== MMAA MMAA protein in Bos taurus [A6QQI8] ==

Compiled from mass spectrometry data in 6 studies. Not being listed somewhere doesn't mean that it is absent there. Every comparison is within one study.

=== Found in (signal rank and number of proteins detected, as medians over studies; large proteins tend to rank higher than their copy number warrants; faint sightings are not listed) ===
• 4-6 cell embryo [no. 750 of 1600 (1 study)]
• 8-12 cell embryo [no. 780 of 1600 (1 study)]
• blastocyst [no. 990 of 2000 (1 study)]
• kidney [no. 1700 of 5200 (1 study)]
• embryo [no. 960 of 1700 (1 study)]
• sperm [no. 1100 of 2100 (2 studies, 970 to 1200)]

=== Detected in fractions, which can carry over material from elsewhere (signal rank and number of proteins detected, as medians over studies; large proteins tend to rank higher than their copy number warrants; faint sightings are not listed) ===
• heart, mitochondria [no. 820 of 3500 (1 study)]